== WW domain-containing protein (LDBPK_282560), Leishmania donovani [E9BJX6] ==

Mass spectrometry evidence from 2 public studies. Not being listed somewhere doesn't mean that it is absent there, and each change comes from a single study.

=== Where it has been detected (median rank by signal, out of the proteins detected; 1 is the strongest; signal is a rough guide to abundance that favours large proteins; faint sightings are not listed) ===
  axenic amastigotes | no. 1300 of 2500 (1 study)
  cultured cells | no. 4100 of 5900 (1 study)

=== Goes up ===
  Leishmania donovani ornithine decarboxylase deletion (del-odc) promastigotes; 24 h putrescine starvation vs putrescine-supplemented 0 h: 1.5-fold (n=3)
  Leishmania donovani ornithine decarboxylase deletion (del-odc) promastigotes; 48 h putrescine starvation vs putrescine-supplemented 0 h: 1.8-fold (n=3)
  Leishmania donovani spermidine synthase deletion (del-spdsyn) promastigotes; 24 h spermidine starvation vs spermidine-supplemented 0 h: 3.4-fold (n=3)
  Leishmania donovani spermidine synthase deletion (del-spdsyn) promastigotes; 48 h spermidine starvation vs spermidine-supplemented 0 h: 1.9-fold (n=3)